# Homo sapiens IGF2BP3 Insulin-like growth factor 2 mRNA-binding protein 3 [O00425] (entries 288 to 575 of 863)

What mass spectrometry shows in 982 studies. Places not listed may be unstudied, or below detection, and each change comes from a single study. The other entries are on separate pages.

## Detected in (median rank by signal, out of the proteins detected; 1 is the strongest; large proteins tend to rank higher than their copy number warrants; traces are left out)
  HPDE cells; #660 of 2500 (1 study)
  teratoma; #770 of 3400 (1 study)
  HFFF-TERT fibroblasts (Homo sapiens with human cytomegalovirus); #1000 of 5800 (1 study)
  hCMEC/D3 cells; #980 of 5500 (2 studies, 740 to 1200)
  ECRF24 cells; #760 of 3300 (1 study)
  astrocytes; #840 of 4000 (3 studies, 510 to 1100)
  SUIT-2 cells; #640 of 2300 (2 studies, 530 to 740)
  SW480 and SW620 cells; #800 of 3700 (1 study)
  C1R cells; #630 of 2200 (1 study)
  HGEK-16 gingival keratinocytes (Homo sapiens with Aggregatibacter aphrophilus); #770 of 3300 (1 study)
  MOLT-4 cells; #1000 of 5600 (2 studies, 990 to 1000)
  PEER cells; #780 of 3400 (1 study)
  intrahepatic cholangiocarcinoma cell lines; #700 of 2700 (1 study)
  frontal lobe; #740 of 3000 (1 study)
  tumor pericytes; #1000 of 5600 (1 study)
  SK-MEL-239 cells; #930 of 4700 (1 study)
  HT-1080 cells; #960 of 5000 (5 studies, 690 to 1300)
  MKL-1 cells (Homo sapiens with Merkel cell polyomavirus); #850 of 3900 (1 study)
  BT40 cells; #930 of 4600 (1 study)
  metastatic pancreatic ductal adenocarcinoma tumor; #1100 of 7000 (1 study)
  DKFZ-BT66 cells; #1000 of 5700 (1 study)
  Ewing sarcoma cells; #1200 of 7300 (1 study)
  RCC4 cells; #1100 of 6300 (1 study)
  RS4;11 cells; #1000 of 5800 (1 study)
  NCI-H1975 cells; #1000 of 5500 (2 studies, 610 to 1400)
  A673 cells; #1100 of 5900 (2 studies, 890 to 1200)
  A549 cells; #1100 of 6200 (29 studies, middle half 740 to 1200)
  BT-549 cells; #1100 of 5900 (4 studies, 630 to 2000)
  H1688 cells; #650 of 2200 (1 study)
  SF188 cells; #730 of 2800 (1 study)
  UMRC-2 cells; #680 of 2400 (1 study)
  NCI-H23 cells; #1000 of 5400 (2 studies, 940 to 1100)
  OV231 cells; #1200 of 7200 (1 study)
  breast; #1100 of 5900 (1 study)
  differentiated SH-SY5Y cells; #510 of 1300 (1 study)
  HPAC cells; #690 of 2400 (3 studies, 670 to 800)
  SCaBER cells; #1000 of 5400 (1 study)
  Huh1 cells; #1100 of 5900 (2 studies)
  KCNR cells; #1300 of 8700 (1 study)
  HGEK-16 gingival keratinocytes (Homo sapiens with Aggregatibacter aphrophilus with Aggregatibacter actinomycetemcomitans); #820 of 3300 (1 study)
  cortical neurons; #660 of 2200 (1 study)
  H441 cells; #1300 of 7700 (2 studies, 870 to 1700)
  22Rv1 cells; #1000 of 5100 (9 studies, middle half 860 to 1400)
  HGEK-16 gingival keratinocytes; #800 of 3100 (1 study)
  N/TERT keratinocytes; #990 of 4700 (1 study)
  bone marrow mesenchymal stem cells; #960 of 4400 (2 studies, 790 to 1100)
  SD-1 cells; #1100 of 5700 (1 study)
  RMG-1 cells; #740 of 2500 (1 study)
  IMR-32 cells; #820 of 3200 (1 study)
  C3A cells; #860 of 3400 (1 study)
  prostate cancer cells; #1300 of 8400 (2 studies, 1200 to 1500)
  iPSC-derived midbrain dopaminergic neurons; #1200 of 6800 (2 studies, 710 to 1700)
  HFE145 cells; #720 of 2400 (1 study)
  JHOC-5 cells; #1200 of 6900 (2 studies, 730 to 1700)
  colorectal cancer organoids; #1200 of 6200 (3 studies, 420 to 1400)
  HK-2 cells; #1000 of 4600 (2 studies, 780 to 1200)
  prostate tumor orthograft (Homo sapiens with Mus musculus); #810 of 3000 (1 study)
  SW480 cells; #1200 of 6700 (8 studies, middle half 740 to 1300)
  A431/CCKBR cells; #890 of 3500 (1 study)
  A549-ACE2 cells; #1100 of 5700 (3 studies, 1100 to 2000)
  A549-ACE2 cells (Homo sapiens with Severe acute respiratory syndrome coronavirus 2); #1100 of 5700 (3 studies, 1000 to 2100)
  podocytes; #780 of 2700 (2 studies, 780 to 790)
  WM-266-4 cells; #760 of 2500 (1 study)
  MO3.13 cells; #660 of 1800 (4 studies, 290 to 1000)
  HFF-1 cells; #1100 of 5400 (3 studies, 1100 to 1200)
  neuroblastoma cells; #800 of 2700 (2 studies, 570 to 1000)
  A549 cells (Homo sapiens with Severe acute respiratory syndrome coronavirus 2); #980 of 4100 (4 studies, 700 to 1800)
  143B cells; #1000 of 4500 (1 study)
  pancreatic stellate cells; #1000 of 4200 (1 study)
  C-33 A cells; #570 of 1400 (1 study)
  Burkitt lymphoma tumor; #1100 of 4900 (1 study)
  A549 cells (Homo sapiens with Influenza A virus); #1300 of 7100 (4 studies, 840 to 1800)
  amniotic fluid cells; #810 of 2700 (1 study)
  NCH82 cells; #800 of 2600 (1 study)
  KM12C cells; #1300 of 6800 (1 study)
  PC-3 cells; #1300 of 6400 (9 studies, middle half 700 to 2000)
  A549 cells (Homo sapiens with Human adenovirus C serotype 5); #1200 of 5600 (1 study)
  HMEC-1 cells; #910 of 3300 (1 study)
  differentiated neural progenitor cells; #1200 of 5900 (1 study)
  trophectoderm stem cells; #870 of 3000 (1 study)
  urothelial cells (Homo sapiens with BK polyomavirus); #1400 of 7500 (1 study)
  chorionic villi; #620 of 1500 (1 study)
  QBI-293 cells; #1300 of 7000 (1 study)
  92-1 cells; #870 of 2900 (1 study)
  Jurkat cells; #1200 of 5600 (17 studies, middle half 1100 to 1500)
  urothelial cells; #1400 of 7500 (1 study)
  CCRF-CEM cells; #980 of 3600 (1 study)
  luminal progenitor cells; #1200 of 5800 (1 study)
  BEAS-2B cells; #1200 of 5100 (2 studies, 690 to 1700)
  cardiac fibroblasts; #930 of 3200 (2 studies, 410 to 1400)
  H1944 cells; #850 of 2700 (1 study)
  neuroepithelial stem cells; #940 of 3200 (1 study)
  EGI-1 cells; #1300 of 5800 (1 study)
  1BR3-hTERT cells; #1400 of 7400 (1 study)
  iPSC-derived neural stem cells (Homo sapiens with Zika virus); #640 of 1500 (1 study)
  HUVEC-CS cells; #1300 of 5900 (1 study)
  HFF-1 cells (Homo sapiens with Human betaherpesvirus 5); #1200 of 5100 (1 study)
  BT-20 cells; #1300 of 6000 (2 studies, 940 to 1700)
  A549 cells (Homo sapiens with Influenza B virus); #1200 of 5300 (1 study)
  SUP-T1 cells; #880 of 2700 (2 studies, 780 to 980)
  iPSC-derived neural stem cells (Homo sapiens with Dengue virus); #660 of 1500 (1 study)
  SK-MEL-147 cells; #1500 of 8000 (1 study)
  Ramos cells; #1300 of 5500 (4 studies, 890 to 1300)
  KM12 cells; #1300 of 5500 (2 studies, 1100 to 1400)
  PANC-1 and stellate cell co-culture; #810 of 2200 (1 study)
  LPS141 cells; #1400 of 6600 (1 study)
  iPSC-derived neural stem cells; #670 of 1500 (1 study)
  cultured breast cell line; #1400 of 6900 (1 study)
  EOL-1 cells; #1300 of 5900 (1 study)
  EBC-1 cells; #1200 of 5000 (2 studies, 830 to 1600)
  SW620 cells; #1400 of 6700 (4 studies, 560 to 1700)
  epithelial cells; #940 of 2900 (1 study)
  293T cells (Homo sapiens with Severe acute respiratory syndrome coronavirus 2); #1500 of 7600 (1 study)
  HaCaT cells; #1000 of 3200 (8 studies, middle half 580 to 1200)
  Capan-2 cells; #870 of 2400 (3 studies, 800 to 1100)
  SK-MEL-2 cells; #1400 of 6600 (1 study)
  H226 cells; #1000 of 3100 (1 study)
  glioma stem cells; #1600 of 8500 (2 studies, 430 to 2800)
  skin fibroblasts; #1100 of 4100 (7 studies, 460 to 2600)
  coronary artery smooth muscle cells; #1100 of 3600 (2 studies, 910 to 1200)
  H4 neuroglioma cells; #1100 of 3500 (1 study)
  HLE-B3 cells; #1200 of 4600 (1 study)
  LGG275 astrocytoma cells; #1300 of 5300 (1 study)
  HSC-6 cells; #1000 of 3200 (1 study)
  Patu-T cells; #950 of 2800 (1 study)
  LS1034 cells; #1600 of 7900 (1 study)
  enteroids; #1500 of 6300 (1 study)
  Huh7 cells (Homo sapiens with Poliovirus); #770 of 1800 (1 study)
  HFE cells; #760 of 1700 (1 study)
  MUTZ-3 cells; #1200 of 4200 (1 study)
  293T cells; #1400 of 5400 (2 studies, 1200 to 1600)
  ACHN cells; #1100 of 3400 (1 study)
  WPMY-1 cells; #1000 of 3100 (1 study)
  intestinal organoid monolayers (Homo sapiens with microbial community); #1500 of 6300 (1 study)
  786-O cells; #820 of 1900 (2 studies, 800 to 840)
  OV81.2 cells; #1600 of 7200 (1 study)
  LS174T cells; #1300 of 4700 (2 studies, 1200 to 1400)
  SIG-M5 cells; #1400 of 5800 (1 study)
  P12-ICHIKAWA cells; #1100 of 3300 (1 study)
  colon organoids; #1300 of 4800 (2 studies, 1000 to 1600)
  SKOV3-IP1 cells; #1500 of 6300 (1 study)
  Huh7 xenograft tumor (Homo sapiens with Mus musculus); #1300 of 4400 (1 study)
  endometrial organoids; #630 of 1100 (1 study)
  A375R cells; #1500 of 5600 (1 study)
  Caki-1 cells; #920 of 2200 (3 studies, 620 to 1300)
  HEK293T cells (Homo sapiens with Human immunodeficiency virus 2); #560 of 820 (1 study)
  OKF6/TERT1 cells; #1300 of 4100 (1 study)
  tumor; #1600 of 6200 (1 study)
  CD4+ T cells; #1700 of 7700 (1 study)
  NLF cells; #1200 of 3600 (1 study)
  MDA-MB-436 cells; #800 of 1600 (1 study)
  placenta; #900 of 2100 (2 studies, 780 to 1000)
  LNCaP cells; #1600 of 6300 (3 studies, 900 to 3200)
  Ishikawa cells; #1500 of 5400 (2 studies, 1200 to 1700)
  iPSC-derived microglia; #1400 of 4800 (4 studies, 880 to 1700)
  embryo; #700 of 1200 (1 study)
  HCT-15 cells; #1500 of 5900 (2 studies, 1200 to 1900)
  SiHa cells (Homo sapiens with Human papillomavirus type 16); #1300 of 3900 (1 study)
  head and neck squamous cell carcinoma tumor; #2000 of 9200 (1 study)
  H460 cells; #1400 of 4800 (2 studies, 1200 to 1600)
  epidermis; #890 of 1900 (1 study)
  imBMEP-A cells; #1200 of 3500 (1 study)
  HEK293A cells; #1400 of 4400 (1 study)
  high-grade glioma; #1400 of 4600 (1 study)
  T24 cells; #1800 of 7700 (2 studies, 1200 to 2500)
  Caki-2 cells; #1200 of 3300 (1 study)
  mesenchymal stem cells; #1500 of 4800 (4 studies, 1000 to 2000)
  patient-derived glioblastoma cells; #1300 of 4100 (1 study)
  GP2d cells; #1700 of 6200 (1 study)
  H1792 cells; #1100 of 2900 (1 study)
  KM12SM cells; #1700 of 6700 (1 study)
  differentiated neurons; #1200 of 3200 (1 study)
  skeletal muscle fibers; #1100 of 2800 (2 studies, 770 to 1500)
  OCI cells; #1200 of 2900 (1 study)
  MCF10A cells; #1700 of 6000 (8 studies, middle half 1200 to 2200)
  heart; #1200 of 2800 (1 study)
  low-grade serous ovarian cancer cells; #1300 of 3400 (1 study)
  RKO cells; #1600 of 5200 (9 studies, middle half 1100 to 1900)
  SK-OV-3 cells; #1500 of 4800 (3 studies, 520 to 1900)
  AML cells; #1700 of 6200 (2 studies, 1400 to 2100)
  MV4-11 cells; #1900 of 7000 (4 studies, 1200 to 2600)
  Hs 766T cells; #1100 of 2400 (2 studies)
  kidney tubular epithelial cells; #2200 of 9200 (1 study)
  HCC1937 cells; #1500 of 4100 (1 study)
  HPB-ALL cells; #1300 of 3200 (1 study)
  451Lu cells; #1500 of 4000 (1 study)
  valve interstitial cells; #2000 of 7600 (1 study)
  MM1 cells; #1700 of 5400 (3 studies, 1600 to 2200)
  DLD-1 cells; #1600 of 4600 (7 studies, 970 to 3000)
  MDA-MB-231 cells; #1600 of 4600 (32 studies, middle half 1200 to 2000)
  bronchial epithelial cells (Homo sapiens with Severe acute respiratory syndrome coronavirus 2); #1700 of 5400 (1 study)
  PC-3 and PC-3M cells; #1200 of 2600 (1 study)
  hepatic progenitor cells; #1400 of 3400 (1 study)
  skin organoid epidermis; #2000 of 7100 (1 study)
  bronchial epithelial cells; #1700 of 5500 (1 study)
  colon cancer cells; #1900 of 6100 (1 study)
  SCC-25 cells; #1400 of 3300 (1 study)
  C-28/I2 cells; #1500 of 3800 (1 study)
  HSMM-C3 cells; #1500 of 4100 (1 study)
  intestinal epithelial cell monolayers; #1800 of 5500 (1 study)
  dental pulp stem cells; #1600 of 4400 (1 study)
  bronchial epithelial cells (Homo sapiens with Severe acute respiratory syndrome-related coronavirus); #1800 of 5400 (1 study)
  CuFi-5 cells; #1500 of 3700 (1 study)
  dermal fibroblasts; #1900 of 5700 (8 studies, middle half 1700 to 2100)
  LN-18 cells; #1200 of 2300 (1 study)
  SNU-C5 cells (Homo sapiens with Escherichia coli); #2400 of 9100 (1 study)
  melanoma; #2100 of 7400 (2 studies, 1500 to 2700)
  BT12 cells; #1200 of 2400 (1 study)
  ML-2 cells; #1900 of 5800 (1 study)
  KGN cells; #1600 of 4200 (2 studies, 1500 to 1800)
  PEO1 cells; #2000 of 6300 (1 study)
  Huh7 cells (Homo sapiens with Dengue virus); #1100 of 1800 (1 study)
  AC16 cells; #2000 of 6500 (2 studies, 1300 to 2800)
  oral squamous cell carcinoma tissue; #1000 of 1700 (1 study)
  OMM2.5 cells; #1500 of 3400 (1 study)
  H1975 cells; #1400 of 3000 (1 study)
  myotubes; #1300 of 2500 (1 study)
  Huh7 cells (Homo sapiens with Zika virus); #1100 of 1800 (1 study)
  meibomian gland carcinoma cells; #1600 of 3800 (1 study)
  SNU-C5 cells; #2300 of 8000 (1 study)
  THP-1 cells; #2000 of 6100 (8 studies, middle half 1500 to 2600)
  ALL-SIL cells; #1500 of 3300 (1 study)
  QH cells; #1600 of 3500 (1 study)
  RT-112 cells; #1300 of 2600 (1 study)
  U251 cells; #1900 of 5400 (3 studies, 1400 to 3200)
  KBM-7 cells; #2300 of 7500 (1 study)
  PNT1A cells; #1900 of 5300 (1 study)
  keratinocytes; #1700 of 4100 (4 studies, 1200 to 2300)
  ME-1 cells; #2000 of 5800 (1 study)
  myoblasts; #1600 of 3400 (1 study)
  ovarian tumor; #2500 of 8100 (2 studies, 1000 to 3900)
  myoblasts (Homo sapiens with Zika virus); #1600 of 3300 (1 study)
  AMO-1 cells; #1700 of 3900 (2 studies, 1500 to 2000)
  hepatocyte-like cells; #1600 of 3300 (1 study)
  CD34+ hematopoietic stem/progenitor cells; #2400 of 7000 (1 study)
  A549-ACE2 cells (Homo sapiens with Severe acute respiratory syndrome-related coronavirus); #2200 of 5700 (1 study)
  intracellular in epithelial cells (Pseudomonas aeruginosa with Homo sapiens); #1900 of 4200 (1 study)
  oral squamous cell carcinoma; #1900 of 4600 (1 study)
  triple-negative breast cancer cells; #1400 of 2300 (1 study)
  ReN-derived astrocytes; #1400 of 2300 (1 study)
  dermal lymphatic endothelial cells; #2000 of 4600 (1 study)
  lymphoma cell lines; #2800 of 9100 (1 study)
  acute myeloid leukemia cells; #1900 of 4300 (1 study)
  lung tumor; #2000 of 4700 (5 studies, 1400 to 3300)
  transplanted colon organoids; #2000 of 4700 (1 study)
  bone marrow mesenchymal progenitor cells; #1800 of 3500 (1 study)
  medulloblastoma; #2600 of 7700 (2 studies, 1600 to 3700)
  MOLM-13 cells; #2300 of 5800 (3 studies, 2100 to 2500)
  HEL cells; #2200 of 5500 (1 study)
  MNT-1 cells; #2300 of 5800 (2 studies, 1700 to 3000)
  lung; #2500 of 6700 (4 studies, 1500 to 3200)
  peripheral blood leukemia cells; #2300 of 5600 (3 studies, 1800 to 2500)
  PL-21 cells; #2300 of 5700 (1 study)
  colon goblet cells; #2500 of 6800 (1 study)
  NBL-S cells; #1900 of 3900 (1 study)
  epidermis of skin equivalent; #1900 of 3700 (1 study)
  synovial fibroblasts; #2400 of 6000 (1 study)
  DU145 cells; #2500 of 6200 (2 studies, 1800 to 3200)
  OMM2.3 cells; #1800 of 3300 (1 study)
  hTERT-BJ-5ta fibroblasts; #1500 of 2300 (1 study)
  jejunal enteroids; #2600 of 6700 (1 study)
  LX-2 cells; #2800 of 7300 (2 studies, 2700 to 2900)
  bone marrow mesenchymal stromal cells; #2300 of 4800 (2 studies, 1900 to 2600)
  A1847 cells; #2200 of 4400 (1 study)
  SK-BR-3 cells; #2500 of 5600 (1 study)
  SeAx cells; #2000 of 3500 (1 study)
  CaOV3 cells; #2500 of 5000 (1 study)
  T47D cells; #2400 of 4700 (2 studies, 2300 to 2500)
  LNCaP AI cells; #2900 of 6700 (1 study)
  BxPC-3 cells; #2000 of 3300 (3 studies, 970 to 2200)
  bone marrow stromal stem cells; #2200 of 3700 (1 study)
  organotypic epidermis; #2900 of 6700 (1 study)
  exocrine pancreas parenchyma; #2700 of 5900 (1 study)
  ovarian carcinoma; #2400 of 4400 (1 study)
  liver sinusoidal endothelial cells; #3000 of 6800 (1 study)
  SKM-1 cells; #2800 of 6000 (1 study)
  MOLT-16 cells; #2100 of 3400 (1 study)
  pancreatic stroma; #2700 of 5300 (1 study)
  T-ALL cells; #3200 of 7500 (1 study)
  patient-derived tumoroids; #3000 of 6600 (1 study)
  lung adenocarcinoma cells; #3100 of 7100 (2 studies, 2200 to 4000)
  gingival fibroblasts (Homo sapiens with Human alphaherpesvirus 1); #2700 of 5200 (1 study)
  olfactory neuroepithelial cells; #2000 of 2900 (1 study)
  pancreatic tumor epithelium; #2100 of 3200 (1 study)
  peripheral blood AML blasts; #2800 of 5500 (1 study)
  HFF-1 cells (Homo sapiens with Monkeypox virus); #2100 of 3000 (1 study)
  KG-1a cells; #2900 of 6000 (1 study)
  brain; #2700 of 5100 (1 study)